== XP_416260.2 (probable ATP-dependent RNA helicase DDX17) in Gallus gallus ==

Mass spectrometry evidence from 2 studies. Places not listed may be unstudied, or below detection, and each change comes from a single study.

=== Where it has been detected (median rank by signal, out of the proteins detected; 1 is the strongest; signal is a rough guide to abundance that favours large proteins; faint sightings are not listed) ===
- DF-1 cells — #440 of 2800 (1 study)
- DF-1 cells (Gallus gallus with Infectious bursal disease virus) — #480 of 2900 (1 study)
- upper beak epithelium — #450 of 1500 (1 study)
- egg tooth — #590 of 1400 (1 study)